Homo sapiens STEAP2 Metalloreductase STEAP2 [Q8NFT2]

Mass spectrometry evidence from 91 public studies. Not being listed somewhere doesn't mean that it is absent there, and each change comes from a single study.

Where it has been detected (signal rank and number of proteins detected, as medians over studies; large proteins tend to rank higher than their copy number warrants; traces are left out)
LNCaP cells  #560 of 5000 (8 studies, middle half 320 to 870)
prostate tumor orthograft (Homo sapiens with Mus musculus)  #540 of 3000 (1 study)
VCaP cells  #810 of 6300 (2 studies, 770 to 850)
Ewing sarcoma cells  #1400 of 7300 (1 study)
OE33 cells  #1300 of 5500 (1 study)
prostate  #1300 of 4700 (2 studies, 930 to 1700)
2-cell embryo  #1700 of 6100 (1 study)
LNCaP AI cells  #1700 of 6700 (1 study)
germinal vesicle oocytes  #1800 of 6000 (1 study)
prostate tumor xenograft  #880 of 1500 (1 study)
MKN45 cells  #1300 of 2400 (1 study)
22Rv1 cells  #2100 of 6000 (3 studies, 1600 to 2600)
A673 cells  #2300 of 6300 (1 study)
A549 cells (Homo sapiens with Influenza A virus)  #2700 of 8600 (1 study)
DKFZ-BT40 cells  #2300 of 5600 (1 study)
HCCLM3 cells  #2400 of 5800 (1 study)
sperm  #2600 of 6800 (2 studies, 1500 to 3800)
prostate cancer cells  #2400 of 5500 (2 studies, 830 to 4000)
SU.86.86 cells  #3000 of 7900 (1 study)
PANC-1 cells  #3400 of 8600 (1 study)
brain  #2300 of 3800 (1 study)
articular chondrocytes  #3200 of 7200 (1 study)
IMR-90 cells  #3300 of 7500 (1 study)
dermal fibroblasts  #3100 of 6400 (3 studies, 2400 to 4000)
EBC-1 cells  #3300 of 7100 (1 study)
Huh7 cells  #3400 of 7400 (2 studies, 1700 to 5100)
DKFZ-BT66 cells  #3100 of 5700 (1 study)
frontal cortex  #2500 of 3700 (1 study)
GAMG cells  #3500 of 6600 (1 study)
HPAF-II cells  #3100 of 4900 (1 study)
AsPC-1 cells  #3800 of 6700 (1 study)
thoracic aorta  #3900 of 6800 (1 study)
H441 cells  #4200 of 7600 (1 study)
synovial membrane  #4100 of 7000 (1 study)
HepG2 cells  #4000 of 6700 (2 studies, 3800 to 4300)
HEK293 cells  #4500 of 8200 (4 studies, 2500 to 7000)
hepatic stellate cells  #4100 of 6400 (1 study)
induced pluripotent stem cells  #4400 of 7300 (1 study)
pancreatic tumor  #4600 of 7600 (1 study)
synovial fibroblasts  #4100 of 6000 (1 study)
kidney  #4300 of 6400 (1 study)
prefrontal cortex  #5000 of 8500 (1 study)
mammary xenograft tumor (Homo sapiens with Mus musculus)  #4900 of 8100 (1 study)
A549 cells  #4400 of 6500 (5 studies, 2200 to 5900)
LS1034 cells  #5000 of 7900 (1 study)
HCT116 cells  #5200 of 8300 (1 study)
PC-3 cells  #5000 of 7600 (3 studies, 1700 to 6200)
U-87 MG cells  #5000 of 7400 (1 study)
Huh7 cells (Homo sapiens with Severe acute respiratory syndrome coronavirus 2)  #5200 of 7600 (1 study)
T-REx-293 cells  #5900 of 8900 (1 study)
U2OS cells  #6000 of 8700 (1 study)
lung  #6100 of 8800 (1 study)

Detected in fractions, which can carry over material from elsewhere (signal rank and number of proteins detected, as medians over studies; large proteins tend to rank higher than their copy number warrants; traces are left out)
Ewing sarcoma xenograft tumors, plasma membrane (Homo sapiens with Mus musculus)  #150 of 1800 (1 study)
LNCaP cells, extracellular vesicles  #340 of 3800 (1 study)
A549 cells, early endosomes (Homo sapiens with Influenza A virus)  #1200 of 7400 (1 study)
A549 cells, late endosomes (Homo sapiens with Influenza A virus)  #1400 of 7200 (1 study)
amniotic fluid, extracellular vesicles  #1000 of 3400 (1 study)
angular gyrus, sarkosyl-insoluble fraction  #1800 of 7500 (1 study)

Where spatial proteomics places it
golgi apparatus (UniProt gives endosome membrane and cell membrane)  SGBS adipocytes

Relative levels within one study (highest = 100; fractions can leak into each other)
prostate cancer cell lines 100, bone cancer cell lines 53, pancreas cancer cell lines 31, large intestine cancer cell lines 24, down to urinary tract cancer cells 7
HCC70 cells 100, HCC1937 cells 20, HCC1569 cells 12, HCC1954 cells 8, down to BT-549 cells 7
SU.86.86 cells 100, COR-L24 cells 6, KYSE-270 cells 3
GIN31 cells membranes 100, GIN8 cells membranes 86

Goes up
human 22Rv1 prostate cancer cells vs human RWPE-1 benign prostate epithelial cells; 22Rv1 prostate cancer cells vs benign RWPE-1 cells, both in MEM: quantified only in 22Rv1 (n=3)
human A673 Ewing sarcoma cells; 3D culture vs 2D adherent culture, control shGFP cells: 1.4× (n=3)
primary human brain astrocytes cultured from healthy cortical tissue; HIV-1 and SARS-CoV-2 co-infection vs mock: 1.3× (n=3)
normal human dermal fibroblasts cultured in vitro; conversion into adipocyte-like cells vs non-converted fibroblasts: 2.1× (n=6)
human HEK293 cells; AOX expression in COX6B1 knockout vs COX6B1 knockout: 2× (n=3)
human Ff-I01 iPSCs differentiated into hepatocyte-like cells in 2D culture; day 11 of differentiation vs day 0 iPSCs: 1.8× (n=3)
human Ff-I01 iPSCs differentiated into hepatocyte-like cells in 2D culture; day 13 of differentiation vs day 0 iPSCs: 6.7× (n=3)
human Ff-I01 iPSCs differentiated into hepatocyte-like cells in 2D culture; day 17 of differentiation vs day 0 iPSCs: 7.4× (n=2)
human Ff-I01 iPSCs differentiated into hepatocyte-like cells in 2D culture; day 21 of differentiation vs day 0 iPSCs: 3.5× (n=3)
human JMSU1 bladder cancer cells; erdafitinib-resistant vs parental: 3.3× (n=3)
human LNCaP prostate cancer cells vs human RWPE-1 benign prostate epithelial cells; LNCaP prostate cancer cells vs benign RWPE-1 cells, both in MEM: quantified only in LNCaP (n=3)
human pancreatic ductal adenocarcinoma cells; JWJ-01-306 (3 days) vs DMSO: 1.6× (n=3)
human pancreatic ductal adenocarcinoma cells; JWJ-01-306 (5 days) vs DMSO: 1.5× (n=3)
human PC3 prostate cancer cells vs human RWPE-1 benign prostate epithelial cells; PC3 prostate cancer cells vs benign RWPE-1 cells, both in MEM: quantified only in PC3 (n=3)
human VCaP prostate cancer cells after 2 days in hormone-deprived medium; 1 nM R1881 for 28 h vs DMSO: 1.6× (n=3)

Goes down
human 22Rv1 prostate cancer cells; long-term zinc treatment vs untreated: 25× (n=3)
human A549-ACE2 cells; DZNep vs vehicle, SARS-CoV infected: quantified only in SARS-CoV vehicle (n=4)
human A549-ACE2 cells; DZNep vs vehicle, SARS-CoV-2 infected: quantified only in SARS-CoV-2 vehicle (n=4)
human A673 Ewing sarcoma cells with doxycycline-inducible EWSR1-FLI1 shRNA; doxycycline-induced EWSR1-FLI1 knockdown vs untreated: 2.3× (n=3)
embryoid bodies differentiated from human H9 embryonic stem cells vs human H9 embryonic stem cells; embryoid body differentiation vs undifferentiated stem cells: 1.4× (n=3)
human HEK293 cells; COX6B1 knockout vs wild type: 1.7× (n=3)
NP-40-insoluble fraction of human IMR90 lung fibroblasts; replicative senescent vs proliferative: 2.4× (n=4)
NP-40-insoluble fraction of human IMR90 lung fibroblasts; replicative senescent vs proliferative, both ATP-supplemented: 2.1× (n=4)
proliferative early-passage human IMR90 lung fibroblasts; Inflachromene (5 days) vs untreated: 1.8× (n=3)
human IMR90 lung fibroblasts; replicative senescent vs proliferative cells: 2.1× (n=4)
human IMR90 lung fibroblasts; replicative senescence vs proliferative cells: 1.9× (n=4)
H9 human embryonic stem cells differentiating into induced neurons by NGN2 induction; day 2 vs day 0 of neuronal differentiation: 1.6× (n=2)
H9 human embryonic stem cells differentiating into induced neurons by NGN2 induction; day 4 vs day 0 of neuronal differentiation: 1.7× (n=2)
H9 human embryonic stem cells differentiating into induced neurons by NGN2 induction; day 6 vs day 0 of neuronal differentiation: 2.3× (n=2)
H9 human embryonic stem cells differentiating into induced neurons by NGN2 induction; day 8 vs day 0 of neuronal differentiation: 2.6× (n=2); this study has 2 more such comparisons
human induced pluripotent stem cells 201B7 vs human dermal fibroblasts HDF1388 in culture; iPSC 201B7 vs parental dermal fibroblasts: 9.5× (n=3)
human Ff-I01 iPSCs differentiated into hepatocyte-like cells in 2D culture; day 4 of differentiation vs day 0 iPSCs: 3.3× (n=2)
human Ff-I01 iPSCs differentiated into hepatocyte-like cells in 2D culture; day 7 of differentiation vs day 0 iPSCs: 2.1× (n=3)
human Ff-I01 iPSCs differentiated into hepatocyte-like cells in 2D culture; day 9 of differentiation vs day 0 iPSCs: 2.1× (n=3)
early-stage non-small cell lung cancer tumours; large cell neuroendocrine carcinoma vs adenocarcinoma: 1.6× (n=10)
human MHH-ES-1 Ewing sarcoma cells with doxycycline-inducible EWSR1-FLI1 shRNA; doxycycline-induced EWSR1-FLI1 knockdown vs untreated: 2.8× (n=3)
human PANC-1 pancreatic cancer cells; RMC-7977 (168 h) vs DMSO: 1.8× (n=3)
human PaTu-8902 pancreatic cancer cells; 5 uM brequinar (7 days) vs DMSO: 2.1× (n=3)
in vitro differentiated human SGBS adipocytes; 10 µM TBBPA vs DMSO (4 days): 1.6× (n=4)
in vitro differentiated human SGBS adipocytes; 10 µM TBBPA vs DMSO (8 days): 2× (n=4)
in vitro differentiated human SGBS adipocytes; 10 µM TCBPA vs DMSO (8 days): 1.7× (n=4)
human SW1222 colorectal cancer cells; acidic pH 6.4 vs pH 7.4, both in hypoxia: 2× (n=3)

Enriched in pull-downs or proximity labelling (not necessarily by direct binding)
BirA*-FLAG bait BioID streptavidin pull-downs from human Flp-In T-REx 293 cells; Kir2.1 wild-type BioID vs transmembrane control BioID: quantified only in Kir2.1 WT (n=3)
acyl-biotin exchange pull-downs from human HEK293T cells; with hydroxylamine vs without hydroxylamine: quantified only in with hydroxylamine (n=2)

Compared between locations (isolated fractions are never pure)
Homo sapiens; primary adipocytes vs stromal vascular fraction: 2.3× higher (n=7)
washed milk fat globules from human breast milk; milk fat globule membrane fraction vs intact milk fat globules: 7.6× higher (n=12)
Homo sapiens foreskin fibroblasts; nuclear vs cytoplasmic fraction, mock-infected: 6.7× higher (n=3)
Homo sapiens; whole adipose tissue vs stromal vascular fraction: 1.5× higher (n=7)

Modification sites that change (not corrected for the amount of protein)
K64 ubiquitylation (GlyGly on lysine) (Q8NFT2): left atrial appendage tissue of patients undergoing cardiac valve surgery; atrial fibrillation vs sinus rhythm: 1.7× higher (n=3)